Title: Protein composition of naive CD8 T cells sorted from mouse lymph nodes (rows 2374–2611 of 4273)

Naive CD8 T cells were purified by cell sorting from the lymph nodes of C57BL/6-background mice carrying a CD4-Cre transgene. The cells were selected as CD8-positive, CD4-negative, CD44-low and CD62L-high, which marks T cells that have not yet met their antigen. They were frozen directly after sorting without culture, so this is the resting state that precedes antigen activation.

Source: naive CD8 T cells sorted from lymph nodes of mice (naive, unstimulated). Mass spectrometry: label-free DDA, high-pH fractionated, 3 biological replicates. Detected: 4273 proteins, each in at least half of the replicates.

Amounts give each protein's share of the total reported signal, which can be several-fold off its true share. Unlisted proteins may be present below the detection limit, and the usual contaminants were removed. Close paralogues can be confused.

- Cul2, Cullin-2 [Q9D4H8]: 25 ppm
- Ppp2r1b, Serine/threonine-protein phosphatase 2A 65 kDa regulatory subunit A beta isoform [Q7TNP2]: 25 ppm
- Itk, Tyrosine-protein kinase ITK/TSK [Q03526]: 25 ppm
- Pycr3, Pyrroline-5-carboxylate reductase 3 [Q9DCC4]: 25 ppm
- Stx4, Syntaxin-4 [P70452]: 25 ppm
- Rrm1, Ribonucleoside-diphosphate reductase large subunit [P07742]: 25 ppm
- Zbtb8os, Protein archease [Q505B7]: 25 ppm
- Ate1, Arginyl-tRNA--protein transferase 1 [Q9Z2A5]: 25 ppm
- Snx3, Sorting nexin-3 [O70492]: 25 ppm
- Hars2, Histidine--tRNA ligase, mitochondrial [Q99KK9]: 25 ppm
- Txnl4a, Thioredoxin-like protein 4A [P83877]: 25 ppm
- Ppip5k2, Inositol hexakisphosphate and diphosphoinositol-pentakisphosphate kinase 2 [Q6ZQB6]: 25 ppm
- Ppp2ca, Serine/threonine-protein phosphatase 2A catalytic subunit alpha isoform [P63330]: 25 ppm
- Gmds, GDP-mannose 4,6 dehydratase [Q8K0C9]: 25 ppm
- Thoc7, THO complex subunit 7 homolog [Q7TMY4]: 25 ppm
- Helz2, 3'-5' exoribonuclease HELZ2 [E9QAM5]: 25 ppm
- Ccnk, Cyclin-K [O88874]: 25 ppm
- Rassf5, Ras association domain-containing protein 5 [Q5EBH1]: 25 ppm
- Rfc5, Replication factor C subunit 5 [Q9D0F6]: 25 ppm
- Prkcd, Protein kinase C delta type [P28867]: 25 ppm
- Ep400, E1A-binding protein p400 [Q8CHI8]: 25 ppm
- Phf8, Histone lysine demethylase PHF8 [Q80TJ7]: 25 ppm
- Ap3m1, AP-3 complex subunit mu-1 [Q9JKC8]: 25 ppm
- Rtf2, Replication termination factor 2 [Q99K95]: 25 ppm
- Bcas2, Pre-mRNA-splicing factor SPF27 [Q9D287]: 24 ppm
- Mapk3, Mitogen-activated protein kinase 3 [Q63844]: 24 ppm
- Sde2, Splicing regulator SDE2 [Q8K1J5]: 24 ppm
- Reps1, RalBP1-associated Eps domain-containing protein 1 [O54916]: 24 ppm
- Clpp, ATP-dependent Clp protease proteolytic subunit, mitochondrial [O88696]: 24 ppm
- Arpc5l, Actin-related protein 2/3 complex subunit 5-like protein [Q9D898]: 24 ppm
- Prex1, Phosphatidylinositol 3,4,5-trisphosphate-dependent Rac exchanger 1 protein [Q69ZK0]: 24 ppm
- Polr1a, DNA-directed RNA polymerase I subunit RPA1 [O35134]: 24 ppm
- Kdm1a, Lysine-specific histone demethylase 1A [Q6ZQ88]: 24 ppm
- Urb2, URB2 ribosome biogenesis 2 homolog (S. cerevisiae) [E9Q7L1]: 24 ppm
- Tmx4, Thioredoxin-related transmembrane protein 4 [Q8C0L0]: 24 ppm
- Acp6, Lysophosphatidic acid phosphatase type 6 [Q8BP40]: 24 ppm
- Gorasp2, Golgi reassembly-stacking protein 2 [Q99JX3]: 24 ppm
- Lef1, Lymphoid enhancer-binding factor 1 [P27782]: 24 ppm
- Eno3, Beta-enolase [P21550]: 24 ppm
- Rrp15, RRP15-like protein [Q9CYX7]: 24 ppm
- Hectd1, E3 ubiquitin-protein ligase HECTD1 [Q69ZR2]: 24 ppm
- Ints11, Integrator complex subunit 11 [Q9CWS4]: 24 ppm
- Washc4, WASH complex subunit 4 [Q3UMB9]: 24 ppm
- Phpt1, 14 kDa phosphohistidine phosphatase [Q9DAK9]: 24 ppm
- Syne1, Nesprin-1 [Q6ZWR6]: 24 ppm
- Mrps34, Small ribosomal subunit protein mS34 [Q9JIK9]: 24 ppm
- Lactb2, Endoribonuclease LACTB2 [Q99KR3]: 24 ppm
- Arl3, ADP-ribosylation factor-like protein 3 [Q9WUL7]: 24 ppm
- Agpat3, 1-acyl-sn-glycerol-3-phosphate acyltransferase gamma [Q9D517]: 24 ppm
- Zmynd11, Zinc finger MYND domain-containing protein 11 [Q8R5C8]: 24 ppm
- Vti1b, Vesicle transport through interaction with t-SNAREs homolog 1B [O88384]: 24 ppm
- Washc5, WASH complex subunit 5 [Q8C2E7]: 24 ppm
- Steep1, STING ER exit protein [Q8VDP2]: 24 ppm
- Nrm, Nurim [Q8VC65]: 24 ppm
- Ctsz, Cathepsin Z [Q9WUU7]: 24 ppm
- Ppih, Peptidyl-prolyl cis-trans isomerase H [Q9D868]: 24 ppm
- Aaas, Aladin [P58742]: 24 ppm
- Nfyc, Nuclear transcription factor Y subunit gamma [P70353]: 24 ppm
- Rock2, Rho-associated protein kinase 2 [P70336]: 24 ppm
- H2-Ab1, H-2 class II histocompatibility antigen, A beta chain [P14483]: 24 ppm
- Dis3l2, DIS3-like exonuclease 2 [Q8CI75]: 24 ppm
- Ciao1, Probable cytosolic iron-sulfur protein assembly protein CIAO1 [Q99KN2]: 24 ppm
- Ppil3, Peptidyl-prolyl cis-trans isomerase-like 3 [Q9D6L8]: 23 ppm
- Tnpo2, Transportin-2 [Q99LG2]: 23 ppm
- Ilk, Scaffold protein ILK [O55222]: 23 ppm
- Rprd2, Regulation of nuclear pre-mRNA domain-containing protein 2 [Q6NXI6]: 23 ppm
- Fbxo22, F-box only protein 22 [Q78JE5]: 23 ppm
- Aamp, Angio-associated migratory cell protein [Q3TJ22]: 23 ppm
- Ganc, Neutral alpha-glucosidase C [Q8BVW0]: 23 ppm
- Ccdc43, Coiled-coil domain-containing protein 43 [Q9CR29]: 23 ppm
- Xpnpep3, Xaa-Pro aminopeptidase 3 [B7ZMP1]: 23 ppm
- Casc3, Protein CASC3 [Q8K3W3]: 23 ppm
- Hat1, Histone acetyltransferase type B catalytic subunit [Q8BY71]: 23 ppm
- Ddt, D-dopachrome decarboxylase [O35215]: 23 ppm
- Akr7a2, Aflatoxin B1 aldehyde reductase member 2 [Q8CG76]: 23 ppm
- Nat2, Arylamine N-acetyltransferase 2 [P50295]: 23 ppm
- Spen, Msx2-interacting protein [Q62504]: 23 ppm
- Mavs, Mitochondrial antiviral-signaling protein [Q8VCF0]: 23 ppm
- Setd1a, Histone-lysine N-methyltransferase SETD1A [E9PYH6]: 23 ppm
- Edf1, Endothelial differentiation-related factor 1 [Q9JMG1]: 23 ppm
- Naa10, N-alpha-acetyltransferase 10 [Q9QY36]: 23 ppm
- Lpcat3, Lysophospholipid acyltransferase 5 [Q91V01]: 23 ppm
- Exog, Nuclease EXOG, mitochondrial [Q8C163]: 23 ppm
- Senp3, Sentrin-specific protease 3 [Q9EP97]: 23 ppm
- Nek7, Serine/threonine-protein kinase Nek7 [Q9ES74]: 23 ppm
- Arap1, Arf-GAP with Rho-GAP domain, ANK repeat and PH domain-containing protein 1 [Q4LDD4]: 23 ppm
- Wac, WW domain-containing adapter protein with coiled-coil [Q924H7]: 23 ppm
- Cyb5r1, NADH-cytochrome b5 reductase 1 [Q9DB73]: 23 ppm
- Mrps31, Small ribosomal subunit protein mS31 [Q61733]: 23 ppm
- Sipa1, Signal-induced proliferation-associated protein 1 [P46062]: 23 ppm
- Rpl7l1, Large ribosomal subunit protein uL30-like 1 [Q9D8M4]: 23 ppm
- Dut, Deoxyuridine 5'-triphosphate nucleotidohydrolase [Q9CQ43]: 23 ppm
- Atp11c, Phospholipid-transporting ATPase 11C [Q9QZW0]: 23 ppm
- Mydgf, Myeloid-derived growth factor [Q9CPT4]: 23 ppm
- Twf1, Twinfilin-1 [Q91YR1]: 23 ppm
- Ube4b, Ubiquitin conjugation factor E4 B [Q9ES00]: 23 ppm
- Mrpl40, Large ribosomal subunit protein mL40 [Q9Z2Q5]: 23 ppm
- Exoc4, Exocyst complex component 4 [O35382]: 23 ppm
- Nomo1, BOS complex subunit NOMO1 [Q6GQT9]: 23 ppm
- Kmt2a, Histone-lysine N-methyltransferase 2A [P55200]: 23 ppm
- Scrn2, Secernin-2 [Q8VCA8]: 23 ppm
- Prkar2a, cAMP-dependent protein kinase type II-alpha regulatory subunit [P12367]: 22 ppm
- Tbrg4, FAST kinase domain-containing protein 4 [Q91YM4]: 22 ppm
- Hdac7, Histone deacetylase 7 [Q8C2B3]: 22 ppm
- Exoc1, Exocyst complex component 1 [Q8R3S6]: 22 ppm
- Cars1, Cysteine--tRNA ligase, cytoplasmic [Q9ER72]: 22 ppm
- Rps29, Small ribosomal subunit protein uS14 [P62274]: 22 ppm
- Adar, Double-stranded RNA-specific adenosine deaminase [Q99MU3]: 22 ppm
- Psmg2, Proteasome assembly chaperone 2 [Q9EST4]: 22 ppm
- Pip4k2c, Phosphatidylinositol 5-phosphate 4-kinase type-2 gamma [Q91XU3]: 22 ppm
- Rab5a, Ras-related protein Rab-5A [Q9CQD1]: 22 ppm
- Fmr1, Fragile X messenger ribonucleoprotein 1 [P35922]: 22 ppm
- Atg2b, Autophagy-related protein 2 homolog B [Q80XK6]: 22 ppm
- Rbm33, RNA-binding protein 33 [Q9CXK9]: 22 ppm
- Mad2l1, Mitotic spindle assembly checkpoint protein MAD2A [Q9Z1B5]: 22 ppm
- Abhd12, Lysophosphatidylserine lipase ABHD12 [Q99LR1]: 22 ppm
- Mrps27, Small ribosomal subunit protein mS27 [Q8BK72]: 22 ppm
- Atp6v1c1, V-type proton ATPase subunit C 1 [Q9Z1G3]: 22 ppm
- Srgap2, SLIT-ROBO Rho GTPase-activating protein 2 [Q91Z67]: 22 ppm
- Mtnd1, NADH-ubiquinone oxidoreductase chain 1 [P03888]: 22 ppm
- Virma, Protein virilizer homolog [A2AIV2]: 22 ppm
- Nsrp1, Nuclear speckle splicing regulatory protein 1 [Q5NCR9]: 22 ppm
- Zcchc8, Zinc finger CCHC domain-containing protein 8 [Q9CYA6]: 22 ppm
- Sptlc1, Serine palmitoyltransferase 1 [O35704]: 22 ppm
- Pdpk1, 3-phosphoinositide-dependent protein kinase 1 [Q9Z2A0]: 22 ppm
- Mrps9, Small ribosomal subunit protein uS9m [Q9D7N3]: 22 ppm
- Bak1, Bcl-2 homologous antagonist/killer [O08734]: 22 ppm
- rp9, Retinitis pigmentosa 9 protein homolog [P97762]: 22 ppm
- Ppp1r10, Serine/threonine-protein phosphatase 1 regulatory subunit 10 [Q80W00]: 22 ppm
- Hvcn1, Voltage-gated hydrogen channel 1 [Q3U2S8]: 22 ppm
- Elob, Elongin-B [P62869]: 22 ppm
- Gpalpp1, GPALPP motifs-containing protein 1 [Q69ZC8]: 22 ppm
- Ntan1, Protein N-terminal asparagine amidohydrolase [Q64311]: 22 ppm
- Eml2, Echinoderm microtubule-associated protein-like 2 [Q7TNG5]: 22 ppm
- Ctdspl2, CTD small phosphatase-like protein 2 [Q8BG15]: 22 ppm
- Mpp1, 55 kDa erythrocyte membrane protein [P70290]: 22 ppm
- Cdk13, Cyclin-dependent kinase 13 [Q69ZA1]: 22 ppm
- Sfswap, Splicing factor, suppressor of white-apricot homolog [Q3USH5]: 22 ppm
- Adi1, Acireductone dioxygenase [Q99JT9]: 22 ppm
- Tbcb, Tubulin-folding cofactor B [Q9D1E6]: 22 ppm
- Eya3, Protein phosphatase EYA3 [P97480]: 22 ppm
- Scaf1, Splicing factor, arginine/serine-rich 19 [Q5U4C3]: 22 ppm
- Fhl3, Four and a half LIM domains protein 3 [Q9R059]: 22 ppm, seen in 2 of 3
- Aldh1b1, Aldehyde dehydrogenase X, mitochondrial [Q9CZS1]: 22 ppm
- Casp3, Caspase-3 [P70677]: 22 ppm
- Prmt3, Protein arginine N-methyltransferase 3 [Q922H1]: 22 ppm
- Lemd2, LEM domain-containing protein 2 [Q6DVA0]: 22 ppm
- Plpbp, Pyridoxal phosphate homeostasis protein [Q9Z2Y8]: 22 ppm
- Celf1, CUGBP Elav-like family member 1 [P28659]: 22 ppm
- Saraf, Store-operated calcium entry-associated regulatory factor [Q8R3Q0]: 22 ppm
- Tpp1, Tripeptidyl-peptidase 1 [O89023]: 22 ppm
- Exoc3, Exocyst complex component 3 [Q6KAR6]: 22 ppm
- Pcid2, PCI domain-containing protein 2 [Q8BFV2]: 22 ppm
- Ncf1, Neutrophil cytosol factor 1 [Q09014]: 22 ppm
- Htra2, Serine protease HTRA2, mitochondrial [Q9JIY5]: 22 ppm
- Zmat2, Zinc finger matrin-type protein 2 [Q9CPW7]: 21 ppm
- Ndufs7, NADH dehydrogenase [ubiquinone] iron-sulfur protein 7, mitochondrial [Q9DC70]: 21 ppm
- Phax, Phosphorylated adapter RNA export protein [Q9JJT9]: 21 ppm
- Frmd8, FERM domain-containing protein 8 [Q3UFK8]: 21 ppm
- Tanc1, Protein TANC1 [Q0VGY8]: 21 ppm
- Mepce, 7SK snRNA methylphosphate capping enzyme [Q8K3A9]: 21 ppm
- Psme3, Proteasome activator complex subunit 3 [P61290]: 21 ppm
- Hook3, Protein Hook homolog 3 [Q8BUK6]: 21 ppm
- Ercc2, General transcription and DNA repair factor IIH helicase subunit XPD [O08811]: 21 ppm
- Tfg, TFG protein [Q9Z1A1]: 21 ppm
- Arb2a, Cotranscriptional regulator ARB2A [Q3TNH5]: 21 ppm
- Mrpl45, Large ribosomal subunit protein mL45 [Q9D0Q7]: 21 ppm
- Polr1c, DNA-directed RNA polymerases I and III subunit RPAC1 [P52432]: 21 ppm
- Flot1, Flotillin-1 [O08917]: 21 ppm
- Exoc2, Exocyst complex component 2 [Q9D4H1]: 21 ppm
- Pinx1, PIN2/TERF1-interacting telomerase inhibitor 1 [Q9CZX5]: 21 ppm
- Mrps30, Large ribosomal subunit protein mL65 [Q9D0G0]: 21 ppm
- Auh, Methylglutaconyl-CoA hydratase, mitochondrial [Q9JLZ3]: 21 ppm
- Ppm1f, Protein phosphatase 1F [Q8CGA0]: 21 ppm
- Atox1, Copper transport protein ATOX1 [O08997]: 21 ppm, seen in 2 of 3
- Plekho2, Pleckstrin homology domain-containing family O member 2 [Q8K124]: 21 ppm
- Becn1, Beclin-1 [O88597]: 21 ppm
- Lamtor1, Ragulator complex protein LAMTOR1 [Q9CQ22]: 21 ppm
- Fkbp15, FK506-binding protein 15 [Q6P9Q6]: 21 ppm
- Armc8, Armadillo repeat-containing protein 8 [Q9DBR3]: 21 ppm
- Sp140, Sp140 nuclear body protein [Q6NSQ5]: 21 ppm
- Slc25a1, Tricarboxylate transport protein, mitochondrial [Q8JZU2]: 21 ppm
- Slc25a20, Mitochondrial carnitine/acylcarnitine carrier protein [Q9Z2Z6]: 21 ppm
- Nemf, Ribosome quality control complex subunit NEMF [Q8CCP0]: 21 ppm
- Chm, Rab proteins geranylgeranyltransferase component A 1 [Q9QXG2]: 21 ppm
- Vps11, Vacuolar protein sorting-associated protein 11 homolog [Q91W86]: 21 ppm
- Qrich1, Transcriptional regulator QRICH1 [Q3UA37]: 21 ppm
- Sf3b6, Splicing factor 3B subunit 6 [P59708]: 21 ppm
- Upf2, Regulator of nonsense transcripts 2 [A2AT37]: 21 ppm
- Ctu2, Cytoplasmic tRNA 2-thiolation protein 2 [Q3U308]: 21 ppm
- Wdr73, Integrator complex assembly factor WDR73 [Q9CWR1]: 21 ppm
- Psmd10, 26S proteasome non-ATPase regulatory subunit 10 [Q9Z2X2]: 21 ppm
- Oxr1, Oxidation resistance protein 1 [Q4KMM3]: 21 ppm
- Taf5, Transcription initiation factor TFIID subunit 5 [Q8C092]: 21 ppm
- Clptm1, Putative lipid scramblase CLPTM1 [Q8VBZ3]: 21 ppm
- Ufd1, Ubiquitin recognition factor in ER-associated degradation protein 1 [P70362]: 21 ppm, seen in 2 of 3
- Ppp2r5e, Serine/threonine-protein phosphatase 2A 56 kDa regulatory subunit epsilon isoform [Q61151]: 21 ppm
- Abhd11, sn-1-specific diacylglycerol lipase ABHD11 [Q8K4F5]: 21 ppm
- Lamp1, Lysosome-associated membrane glycoprotein 1 [P11438]: 21 ppm
- Babam2, BRISC and BRCA1-A complex member 2 [Q8K3W0]: 21 ppm
- Tent4b, Terminal nucleotidyltransferase 4B [Q68ED3]: 21 ppm
- Magt1, Dolichyl-diphosphooligosaccharide--protein glycosyltransferase subunit MAGT1 [Q9CQY5]: 21 ppm
- Acaca, Acetyl-CoA carboxylase 1 [Q5SWU9]: 21 ppm
- Smg1, Serine/threonine-protein kinase SMG1 [Q8BKX6]: 21 ppm
- Prkca, Protein kinase C alpha type [P20444]: 20 ppm
- Mrpl24, Large ribosomal subunit protein uL24m [Q9CQ06]: 20 ppm
- Hdhd2, Haloacid dehalogenase-like hydrolase domain-containing protein 2 [Q3UGR5]: 20 ppm
- Dctn2, Dynactin subunit 2 [Q99KJ8]: 20 ppm
- Pcyox1, Prenylcysteine oxidase 1 [Q9CQF9]: 20 ppm
- Rab35, Ras-related protein Rab-35 [Q6PHN9]: 20 ppm
- Atp6v1d, V-type proton ATPase subunit D [P57746]: 20 ppm
- Cope, Coatomer subunit epsilon [O89079]: 20 ppm
- Irf3, Interferon regulatory factor 3 [P70671]: 20 ppm
- Custos, Protein CUSTOS [Q3UY34]: 20 ppm
- Slfn5, Schlafen family member 5 [Q8CBA2]: 20 ppm
- Gnl1, Guanine nucleotide-binding protein-like 1 [P36916]: 20 ppm
- Snx27, Sorting nexin-27 [Q3UHD6]: 20 ppm
- Pitpnb, Phosphatidylinositol transfer protein beta isoform [P53811]: 20 ppm
- Prrc2a, Protein PRRC2A [Q7TSC1]: 20 ppm
- Mtnd5, NADH-ubiquinone oxidoreductase chain 5 [P03921]: 20 ppm
- Faf1, FAS-associated factor 1 [P54731]: 20 ppm
- Prpf18, Pre-mRNA-splicing factor 18 [Q8BM39]: 20 ppm
- Gabarapl2, Gamma-aminobutyric acid receptor-associated protein-like 2 [P60521]: 20 ppm
- Ethe1, Persulfide dioxygenase ETHE1, mitochondrial [Q9DCM0]: 20 ppm
- Usp15, Ubiquitin carboxyl-terminal hydrolase 15 [Q8R5H1]: 20 ppm
- Gtf2e1, General transcription factor IIE subunit 1 [Q9D0D5]: 20 ppm
- Lims1, LIM and senescent cell antigen-like-containing domain protein 1 [Q99JW4]: 20 ppm
- Sp1, Transcription factor Sp1 [O89090]: 20 ppm
- Zhx2, Zinc fingers and homeoboxes protein 2 [Q8C0C0]: 20 ppm
- Ntaq1, Protein N-terminal glutamine amidohydrolase [Q80WB5]: 20 ppm
- Kras, GTPase KRas [P32883]: 20 ppm
- Nvl, Nuclear valosin-containing protein-like [Q9DBY8]: 20 ppm
- Med1, Mediator of RNA polymerase II transcription subunit 1 [Q925J9]: 20 ppm
- Rps6ka5, Ribosomal protein S6 kinase alpha-5 [Q8C050]: 20 ppm
- Snap23, Synaptosomal-associated protein 23 [O09044]: 20 ppm
- Pon2, Serum paraoxonase/arylesterase 2 [Q62086]: 20 ppm
- Atp6v1e1, V-type proton ATPase subunit E 1 [P50518]: 20 ppm
- Vars2, Valine--tRNA ligase, mitochondrial [Q3U2A8]: 20 ppm